# Proteome of Escherichia coli BW25113 lacking all four ABC-F proteins compared with wild type

Escherichia coli has four ABC-F ATPases (EttA, Uup, YheS and YbiT) that bind the ribosome. The study proposes that each helps translation through a different class of hard-to-translate nascent sequence, such as polyproline, polyacidic or polybasic stretches. EttA is known as an energy-dependent translational throttle that senses the cell's ATP/ADP balance. Here a strain with all four genes deleted is compared with its wild-type BW25113 parent.

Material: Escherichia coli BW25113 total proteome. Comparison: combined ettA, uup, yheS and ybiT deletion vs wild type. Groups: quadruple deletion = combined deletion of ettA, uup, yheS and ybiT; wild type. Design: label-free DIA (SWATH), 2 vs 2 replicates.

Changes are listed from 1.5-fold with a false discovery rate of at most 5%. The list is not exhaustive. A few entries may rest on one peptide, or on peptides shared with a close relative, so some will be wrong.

Of 1551 proteins tested, 18 were higher and 38 lower in “quadruple deletion” than in “wild type”.

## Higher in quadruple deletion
mglA [P0AAG8]: 3.5x, 2/2 agree; mglB [P0AEE5]: 2.9x, 2/2 agree; ytfQ [P39325]: 2.7x, 2/2 agree; mglC [P23200]: 2.1x, 2/2 agree; queD [P65870]: 2x, 2/2 agree; nanQ [P45424]: 2x, 2/2 agree; ygdI [P65292]: 1.7x, 2/2 agree; ycaC [P21367]: 1.7x, 2/2 agree; ibpB [P0C058]: 1.7x, 2/2 agree; degP [P0C0V0]: 1.7x, 2/2 agree; yihX [P0A8Y3]: 1.6x, 2/2 agree; nanA [P0A6L4]: 1.6x, 2/2 agree; gabT [P22256]: 1.6x, 2/2 agree; acs [P27550]: 1.5x, 2/2 agree; poxB [P07003]: 1.5x, 2/2 agree; malK [P68187]: 1.5x, 2/2 agree; sixA [P76502]: 1.5x, 2/2 agree; fdnG/fdoG [P24183]: 1.5x, 2/2 agree.

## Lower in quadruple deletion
pyrI [P0A7F3]: 5.7x, 2/2 agree; pyrB [P0A786]: 5.1x, 2/2 agree; galM [P0A9C3]: 3.7x, 2/2 agree; carA [P0A6F1]: 3.4x, 2/2 agree; grcA [P68066]: 2.9x, 2/2 agree; carB [P00968]: 2.7x, 2/2 agree; yjeI [P0AF70]: 2.4x, 2/2 agree; narK [P10903]: 2.3x, 2/2 agree; ompT [P09169]: 2.1x, 2/2 agree; yjbJ [P68206]: 2x, 2/2 agree; corC [P0AE78]: 2x, 2/2 agree; mrcB [P02919]: 1.9x, 2/2 agree; yecJ [P0AD10]: 1.9x, 2/2 agree; ilvC [P05793]: 1.9x, 2/2 agree; damX [P11557]: 1.9x, 2/2 agree; ssb [P0AGE0]: 1.9x, 2/2 agree; yecF [P0AD07]: 1.8x, 2/2 agree; cfa [P0A9H7]: 1.8x, 2/2 agree; ppsA [P23538]: 1.8x, 2/2 agree; rstA [P52108]: 1.8x, 2/2 agree.
ilvN [P0ADF8]: 1.8x, 2/2 agree; aceB [P08997]: 1.7x, 2/2 agree; narH [P11349]: 1.7x, 2/2 agree; lysU [P0A8N5]: 1.7x, 2/2 agree; rraB [P0AF90]: 1.7x, 2/2 agree; thrA [P00561]: 1.6x, 2/2 agree; hdeB [P0AET2]: 1.6x, 2/2 agree; yfcZ [P0AD33]: 1.6x, 2/2 agree; aceA [P0A9G6]: 1.6x, 2/2 agree; cysI [P17846]: 1.6x, 2/2 agree; yedF [P0AA31]: 1.6x, 2/2 agree; infA [P69222]: 1.5x, 2/2 agree; ompF [P02931]: 1.5x, 2/2 agree; ilvB [P08142]: 1.5x, 2/2 agree; pyrD [P0A7E1]: 1.5x, 2/2 agree; seqA [P0AFY8]: 1.5x, 2/2 agree; tcyP [P77529]: 1.5x, 2/2 agree.

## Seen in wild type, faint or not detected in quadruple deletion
ettA [P0A9W3]: 2/2 replicates.

The largest decreases include pyrimidine biosynthesis enzymes: the aspartate carbamoyltransferase subunits PyrB and PyrI, and carbamoyl phosphate synthase CarA and CarB. The pyrBI operon is controlled by attenuation that is coupled to translation of a leader peptide. The galactose/methyl-galactoside transporter subunits MglA, MglB (its periplasmic binding protein) and MglC rise, along with YtfQ. The mutant is a single strain built by successive deletions, so some changes could come from secondary mutations rather than loss of ABC-F function.